# Dedicator of cytokinesis protein 7 (I79_003201), Cricetulus griseus

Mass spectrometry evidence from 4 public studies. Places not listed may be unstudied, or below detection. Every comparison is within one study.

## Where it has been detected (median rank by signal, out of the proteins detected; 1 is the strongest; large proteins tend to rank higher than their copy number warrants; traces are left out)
- CHO-K1 cells  no. 1700 of 4400 (3 studies, 1400 to 2100)
- CHO-K1GS cells  no. 1800 of 4700 (1 study)

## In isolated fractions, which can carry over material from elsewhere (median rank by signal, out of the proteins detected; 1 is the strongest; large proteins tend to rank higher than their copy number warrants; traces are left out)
- CHO cells, subcellular fractions pooled  no. 1100 of 4600 (1 study)